Cavia porcellus PSMA4 – Proteasome subunit alpha type

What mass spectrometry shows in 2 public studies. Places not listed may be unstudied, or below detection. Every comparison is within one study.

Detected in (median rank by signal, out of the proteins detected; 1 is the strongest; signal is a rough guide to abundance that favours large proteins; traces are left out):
- retina — no. 580 of 6600 (1 study)
- sclera — no. 780 of 6100 (1 study)
- choroid — no. 910 of 6700 (1 study)
- cochlea — no. 570 of 1300 (1 study)